**C4B63_4g322 (Putative tubulin cofactor C domain-containing protein RP2), Trypanosoma cruzi**

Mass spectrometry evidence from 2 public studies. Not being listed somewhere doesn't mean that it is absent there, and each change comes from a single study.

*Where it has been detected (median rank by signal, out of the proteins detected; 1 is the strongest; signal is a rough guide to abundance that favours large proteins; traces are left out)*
- cultured cells (Trypanosoma cruzi with Rattus norvegicus): rank 710 of 3100 (1 study)
- cultured cells: rank 1200 of 3200 (1 study)
- trypomastigotes: rank 1200 of 2300 (1 study)

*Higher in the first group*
- Trypanosoma cruzi Sylvio X10 amastigotes purified from infected H9-C2 cardiomyocyte cultures vs Trypanosoma cruzi Sylvio X10 epimastigotes from axenic culture; amastigotes vs epimastigotes: 2.1× (n=4)